# Atp6v0c V-type proton ATPase 16 kDa proteolipid subunit c in Rattus norvegicus

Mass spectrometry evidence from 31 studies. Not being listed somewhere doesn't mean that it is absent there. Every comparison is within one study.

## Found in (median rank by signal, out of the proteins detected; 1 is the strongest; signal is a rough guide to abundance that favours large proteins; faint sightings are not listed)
- medial amygdala | no. 220 of 4500 (1 study)
- INS-1E cells | no. 560 of 10000 (1 study)
- neocortex | no. 480 of 3300 (1 study)
- Sertoli cells | no. 700 of 4400 (1 study)
- cultured neuronal cells | no. 860 of 6300 (1 study)
- cerebral cortex | no. 760 of 3900 (1 study)
- hippocampus | no. 930 of 4800 (7 studies, 440 to 4000)
- INS-1 832/13 cells | no. 870 of 3200 (1 study)
- INS-1 cells | no. 1300 of 5000 (1 study)
- thymus | no. 1100 of 3800 (1 study)
- spinal cord | no. 1900 of 5500 (4 studies, 340 to 2500)
- kidney | no. 2300 of 7300 (3 studies, 1600 to 2900)
- brain | no. 1700 of 2800 (3 studies, 1200 to 2800)
- spermatocytes | no. 2200 of 4300 (1 study)
- spermatids | no. 2500 of 4200 (1 study)

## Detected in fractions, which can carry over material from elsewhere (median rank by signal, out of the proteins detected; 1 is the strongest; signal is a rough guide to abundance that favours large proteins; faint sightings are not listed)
- brain, synaptic vesicles | no. 110 of 2300 (2 studies, 3 to 220)
- INS-1E cells, nucleus | no. 250 of 9300 (1 study)
- striatum, membranes | no. 220 of 2400 (1 study)
- INS-1E cells, membranes | no. 460 of 9300 (1 study)
- prefrontal cortex, synaptosomes | no. 440 of 1800 (1 study)
- cultured neurons, membranes | no. 580 of 2300 (1 study)

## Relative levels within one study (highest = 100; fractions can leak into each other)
- brain 100, kidney 40, spleen 15
- fractions of INS-1E cells: nucleus 100, membranes 32, whole 26, cytoplasm 3

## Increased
- 7-day myotubes vs undifferentiated myoblasts, in membrane-enriched fraction of rat L6 myoblast cell line differentiated into myotubes: 1.6-fold (n=3)
- cryoapplication spinal cord injury site vs intact (15 h), in spinal cord of adult Sprague-Dawley rats: 2-fold (n=2)

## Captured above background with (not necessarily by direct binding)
- AKAP2 immunoprecipitation vs control IgG, in anti-AKAP2 immunoprecipitations from primary rat cardiac fibroblasts: 43-fold (n=3)
- UV crosslinking vs no UV, after pacSph labelling, in streptavidin pull-downs of pacSph-labelled sphingolipid-protein complexes from Sgpl1-knockout rat Ins1E cells: 14-fold (n=4, technical repeats)

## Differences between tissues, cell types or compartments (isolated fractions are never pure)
- synaptic vesicle fraction vs synaptosome fraction, in Rattus norvegicus brain: 2.3-fold higher (n=3)
- cytoplasm vs total lysate, in Rattus norvegicus INS-1E cells: 13-fold lower (n=3)
- nucleus vs total lysate, in Rattus norvegicus INS-1E cells: 3.7-fold higher (n=3)
- kidney vs lung, in Rattus norvegicus: 6-fold higher (n=8, technical repeats)
- liver vs brain, in Rattus norvegicus: 21-fold lower (n=8, technical repeats)